# Pyroglutamic acid (entries 1 to 264 of 529)

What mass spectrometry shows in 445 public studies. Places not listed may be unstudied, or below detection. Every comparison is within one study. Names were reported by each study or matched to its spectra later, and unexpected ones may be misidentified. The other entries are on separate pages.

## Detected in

- blood plasma (Homo sapiens) — 38 studies
- blood serum (Mus musculus) — 27 studies
- blood serum (Homo sapiens) — 26 studies
- liver (Mus musculus) — 23 studies
- heart (Mus musculus) — 13 studies
- urine (Homo sapiens) — 12 studies
- blood plasma (Mus musculus) — 12 studies
- feces (Homo sapiens) — 11 studies
- infected red blood cells (Plasmodium falciparum with Homo sapiens) — 11 studies
- feces (Mus musculus) — 8 studies
- cecal contents (Mus musculus) — 6 studies
- brain (Mus musculus) — 5 studies
- kidney (Mus musculus) — 5 studies
- cultured cells (Saccharomyces cerevisiae) — 5 studies
- cultured cells (Escherichia coli) — 4 studies
- cerebrospinal fluid (Homo sapiens) — 4 studies
- saliva (Homo sapiens) — 4 studies
- liver (Homo sapiens) — 4 studies
- left ventricle (Homo sapiens) — 4 studies
- red blood cells (Homo sapiens) — 4 studies
- lung (Mus musculus) — 4 studies
- CD8+ T cells (Mus musculus) — 4 studies
- urine (Mus musculus) — 4 studies
- hippocampus (Rattus norvegicus) — 4 studies
- blood plasma (Rattus norvegicus) — 4 studies
- liver (Rattus norvegicus) — 4 studies
- cultured cells (Synechococcus elongatus) — 4 studies
- breast milk (Homo sapiens) — 3 studies
- HEK293 cells (Homo sapiens) — 3 studies
- leaf (Lactuca sativa) — 3 studies
- skeletal muscle (Mus musculus) — 3 studies
- bone marrow-derived macrophages (Mus musculus) — 3 studies
- hippocampus (Mus musculus) — 3 studies
- shoot (Arabidopsis thaliana) — 2 studies
- leaf (Arabidopsis thaliana) — 2 studies
- root (Arabidopsis thaliana) — 2 studies
- uterine fluid (Bos taurus) — 2 studies
- skeletal muscle (Bos taurus) — 2 studies
- L1 larva (Caenorhabditis elegans) — 2 studies
- blood serum (Canis lupus familiaris) — 2 studies
- head (Drosophila melanogaster) — 2 studies
- cultured cells (Eggerthella lenta) — 2 studies
- breast cancer cell lines (Homo sapiens) — 2 studies
- kidney cancer cell lines (Homo sapiens) — 2 studies
- liver cancer cell lines (Homo sapiens) — 2 studies
- prostate cancer cell lines (Homo sapiens) — 2 studies
- MDA-MB-468 cells (Homo sapiens) — 2 studies
- AML cell lines (Homo sapiens) — 2 studies
- blood (Homo sapiens) — 2 studies
- multiple myeloma cells (Homo sapiens) — 2 studies
- MDA-MB-231 cells (Homo sapiens) — 2 studies
- HT-1080 cells (Homo sapiens) — 2 studies
- BT-474 cells (Homo sapiens) — 2 studies
- right ventricle (Homo sapiens) — 2 studies
- A549 cells (Homo sapiens) — 2 studies
- cerebellum (Homo sapiens) — 2 studies
- HEK293T cells (Homo sapiens) — 2 studies
- soleus muscle (Mus musculus) — 2 studies
- quadriceps muscle (Mus musculus) — 2 studies
- blood (Mus musculus) — 2 studies
- cecal contents (Mus musculus with Clostridium sporogenes) — 2 studies
- feces (Mus musculus with Clostridium sporogenes) — 2 studies
- urine (Mus musculus with Clostridium sporogenes) — 2 studies
- microglia (Mus musculus) — 2 studies
- spleen (Mus musculus) — 2 studies
- colon contents (Mus musculus) — 2 studies
- frontal cortex (Mus musculus) — 2 studies
- heart (Rattus norvegicus) — 2 studies
- right ventricle (Rattus norvegicus) — 2 studies
- leaf (Zea mays) — 2 studies
- kernel (Zea mays) — 2 studies
- feces (microbial community with Homo sapiens) — 2 studies
- seawater (microbial community) — 2 studies
- cultured cells (Acinetobacter johnsonii) — 1 study
- cultured cells (Acinetobacter radioresistens) — 1 study
- eggs (Aedes albopictus) — 1 study
- edible part (Allium cepa) — 1 study
- edible part (Allium sativum) — 1 study
- mature leaf (Amaranthus caudatus) — 1 study
- root (Amaranthus caudatus) — 1 study
- young leaf (Amaranthus caudatus) — 1 study
- whole animal (Aphaenogaster picea) — 1 study
- seedling (Arabidopsis thaliana) — 1 study
- seedling shoots (Arabidopsis thaliana) — 1 study
- inflorescence (Arabidopsis thaliana) — 1 study
- cultured cells (Auxenochlorella protothecoides) — 1 study
- cultured cells (Bacillus subtilis) — 1 study
- cultured cells (Beauveria bassiana) — 1 study
- edible part (Beta vulgaris) — 1 study
- blood serum (Bos indicus) — 1 study
- blood plasma (Bos taurus) — 1 study
- aortic endothelial cells (Bos taurus) — 1 study
- hypocotyl explant (Brassica napus) — 1 study
- cultured cells (Breviolum minutum) — 1 study
- cultured cells (Candida albicans) — 1 study
- duodenum (Canis lupus familiaris) — 1 study
- ileum (Canis lupus familiaris) — 1 study
- colon (Canis lupus familiaris) — 1 study
- rectum (Canis lupus familiaris) — 1 study
- MDCK cells (Canis lupus familiaris) — 1 study
- blood plasma (Canis lupus familiaris) — 1 study
- blood plasma (Capra hircus) — 1 study
- milk (Capra hircus) — 1 study
- edible part (Capsicum annuum) — 1 study
- whole larvae (Centroptilum triangulifer) — 1 study
- hemolymph (Cherax tenuimanus) — 1 study
- cultured cells (Chlamydomonas reinhardtii) — 1 study
- root (Cynodon transvaalensis with Belonolaimus longicaudatus) — 1 study
- whole larva (Danio rerio) — 1 study
- embryo (Danio rerio) — 1 study
- larva (Danio rerio) — 1 study
- brain (Danio rerio) — 1 study
- eye (Danio rerio) — 1 study
- fin (Danio rerio) — 1 study
- heart (Danio rerio) — 1 study
- intestine (Danio rerio) — 1 study
- liver (Danio rerio) — 1 study
- muscle (Danio rerio) — 1 study
- blood serum (Danio rerio) — 1 study
- whole body (Drosophila melanogaster) — 1 study
- larva (Drosophila melanogaster) — 1 study
- larva (Duponchelia fovealis) — 1 study
- larva (Duponchelia fovealis with Beauveria bassiana) — 1 study
- fruit (Eriobotrya japonica) — 1 study
- feces (Felis catus) — 1 study
- edible part (Fragaria x ananassa) — 1 study
- fruit (Fragaria x ananassa) — 1 study
- cultured cells (Fusobacterium nucleatum) — 1 study
- cultured cells (Haemophilus influenzae) — 1 study
- autonomic ganglia cancer cell lines (Homo sapiens) — 1 study
- biliary tract cancer cell lines (Homo sapiens) — 1 study
- bone cancer cell lines (Homo sapiens) — 1 study
- central nervous system cancer cell lines (Homo sapiens) — 1 study
- endometrium cancer cell lines (Homo sapiens) — 1 study
- haematopoietic and lymphoid cancer cell lines (Homo sapiens) — 1 study
- large intestine cancer cell lines (Homo sapiens) — 1 study
- lung cancer cell lines (Homo sapiens) — 1 study
- esophagus cancer cell lines (Homo sapiens) — 1 study
- ovary cancer cell lines (Homo sapiens) — 1 study
- pancreas cancer cell lines (Homo sapiens) — 1 study
- pleura cancer cell lines (Homo sapiens) — 1 study
- salivary gland cancer cell lines (Homo sapiens) — 1 study
- skin cancer cell lines (Homo sapiens) — 1 study
- soft tissue cancer cell lines (Homo sapiens) — 1 study
- stomach cancer cell lines (Homo sapiens) — 1 study
- thyroid cancer cells (Homo sapiens) — 1 study
- upper aerodigestive tract cancer cell lines (Homo sapiens) — 1 study
- urinary tract cancer cells (Homo sapiens) — 1 study
- pancreas (Homo sapiens) — 1 study
- breast (Homo sapiens) — 1 study
- scalp (Homo sapiens) — 1 study
- glioblastoma stem cells (Homo sapiens) — 1 study
- armpit skin surface (Homo sapiens) — 1 study
- HL-60 cells (Homo sapiens) — 1 study
- keratinocytes (Homo sapiens) — 1 study
- sputum (Homo sapiens) — 1 study
- pancreatic cyst fluid (Homo sapiens) — 1 study
- BeWo cells (Homo sapiens) — 1 study
- pluripotent stem cells (Homo sapiens) — 1 study
- induced neurons (Homo sapiens) — 1 study
- muscle (Homo sapiens) — 1 study
- HT-29 cells (Homo sapiens) — 1 study
- PC-3 cells (Homo sapiens) — 1 study
- B-cell ALL cell lines (Homo sapiens) — 1 study
- B-cell lymphoma cell lines (Homo sapiens) — 1 study
- CML cell lines (Homo sapiens) — 1 study
- Ewing sarcoma cell lines (Homo sapiens) — 1 study
- T-cell lymphoma cell lines (Homo sapiens) — 1 study
- bile duct cancer cell lines (Homo sapiens) — 1 study
- chondrosarcoma cell lines (Homo sapiens) — 1 study
- colorectal cancer cell lines (Homo sapiens) — 1 study
- endometrial cancer cell lines (Homo sapiens) — 1 study
- esophageal cancer cell lines (Homo sapiens) — 1 study
- giant cell tumor cells (Homo sapiens) — 1 study
- glioma cells (Homo sapiens) — 1 study
- other leukemia cell lines (Homo sapiens) — 1 study
- NSCLC cell lines (Homo sapiens) — 1 study
- small cell lung cancer cells (Homo sapiens) — 1 study
- Burkitt lymphoma cell lines (Homo sapiens) — 1 study
- diffuse large B-cell lymphoma cell lines (Homo sapiens) — 1 study
- Hodgkin lymphoma cell lines (Homo sapiens) — 1 study
- medulloblastoma cell lines (Homo sapiens) — 1 study
- melanoma cell lines (Homo sapiens) — 1 study
- mesothelioma cell lines (Homo sapiens) — 1 study
- neuroblastoma cell lines (Homo sapiens) — 1 study
- osteosarcoma cell lines (Homo sapiens) — 1 study
- ovarian cancer cell lines (Homo sapiens) — 1 study
- pancreatic cancer cell lines (Homo sapiens) — 1 study
- cord blood plasma (Homo sapiens) — 1 study
- K562 cells (Homo sapiens) — 1 study
- blood serum (Homo sapiens with Plasmodium falciparum) — 1 study
- feces (Homo sapiens with microbial community) — 1 study
- jejunum lumen (Homo sapiens) — 1 study
- CAR T cells (Homo sapiens) — 1 study
- xenograft tumor (Homo sapiens with Mus musculus) — 1 study
- HaCaT cells (Homo sapiens) — 1 study
- HK-2 cells (Homo sapiens) — 1 study
- 786-O cells (Homo sapiens) — 1 study
- 786-M1A cells (Homo sapiens) — 1 study
- 786-M2A cells (Homo sapiens) — 1 study
- HOG cells (Homo sapiens) — 1 study
- monocyte-derived macrophages (Homo sapiens) — 1 study
- monocyte-derived macrophages (Homo sapiens with Leishmania donovani) — 1 study
- neutrophils (Homo sapiens) — 1 study
- thyroid (Homo sapiens) — 1 study
- hPSC-derived Schwann cells (Homo sapiens) — 1 study
- fallopian tube epithelial cells (Homo sapiens) — 1 study
- ovarian cancer cells (Homo sapiens) — 1 study
- BIN-67 cells (Homo sapiens) — 1 study
- A549 cells (Homo sapiens with Rickettsia parkeri) — 1 study
- amniotic fluid (Homo sapiens) — 1 study
- inferior temporal gyrus (Homo sapiens) — 1 study
- colorectal cancer cells (Homo sapiens) — 1 study
- esophagus (Homo sapiens) — 1 study
- rectal tumor (Homo sapiens) — 1 study
- primary tumor (Homo sapiens) — 1 study
- metastatic tumor (Homo sapiens) — 1 study
- glioblastoma cells (Homo sapiens) — 1 study
- skin-derived cells (Homo sapiens) — 1 study
- U2OS cells (Homo sapiens) — 1 study
- CAL-120 cells (Homo sapiens) — 1 study
- HCC1806 cells (Homo sapiens) — 1 study
- Hs 578T cells (Homo sapiens) — 1 study
- MCF7 cells (Homo sapiens) — 1 study
- SUM159PT cells (Homo sapiens) — 1 study
- lymphoblastoid cells (Homo sapiens) — 1 study
- lung tumor (Homo sapiens) — 1 study
- MIA PaCa-2 cells (Homo sapiens) — 1 study
- iPSC-derived microglia (Homo sapiens) — 1 study
- red blood cells (Homo sapiens with Plasmodium falciparum) — 1 study
- vitreous humor (Homo sapiens) — 1 study
- red blood cells (Homo sapiens with Babesia divergens) — 1 study
- A-498 cells (Homo sapiens) — 1 study
- UMRC-2 cells (Homo sapiens) — 1 study
- UMRC-6 cells (Homo sapiens) — 1 study
- clear cell renal cell carcinoma (Homo sapiens) — 1 study
- kidney (Homo sapiens) — 1 study
- right atrium (Homo sapiens) — 1 study
- lymphoblastoid cell lines (Homo sapiens) — 1 study
- neural progenitor cells (Homo sapiens) — 1 study
- iPSC-derived forebrain neurons (Homo sapiens) — 1 study
- iPSC-derived forebrain excitatory neurons (Homo sapiens) — 1 study
- edible part (Lactuca sativa) — 1 study
- liver (Macaca fascicularis) — 1 study
- blood serum (Macaca fascicularis) — 1 study
- hepatic portal vein serum (Macaca fascicularis) — 1 study
- pupa (Megachile rotundata) — 1 study
- brain (Mesocricetus auratus) — 1 study
- juvenile (Metacarcinus magister) — 1 study
- blood plasma (Mirounga angustirostris) — 1 study
- cultured cells (Mortierella alpina) — 1 study
- bone marrow (Mus musculus) — 1 study
- hindbrain (Mus musculus) — 1 study
- induced pluripotent stem cells (Mus musculus) — 1 study
- embryonic stem cells (Mus musculus) — 1 study
- glioblastoma neurospheres (Mus musculus) — 1 study
- placenta (Mus musculus) — 1 study
- cecal contents (Mus musculus with Clostridioides difficile) — 1 study
- blood serum (Mus musculus with Pseudomonas aeruginosa) — 1 study
- kidney cortex (Mus musculus) — 1 study
- anterior cortex (Mus musculus) — 1 study
- cecal contents (Mus musculus with Bacteroides thetaiotaomicron with Clostridium sporogenes with Escherichia coli) — 1 study
- cecal contents (Mus musculus with Bacteroides thetaiotaomicron with Clostridium sporogenes with Escherichia coli with Clostridioides difficile) — 1 study
- cecal contents (Mus musculus with Bacteroides thetaiotaomicron with Collinsella aerofaciens with Eubacterium rectale with Parabacteroides distasonis with Edwardsiella tarda) — 1 study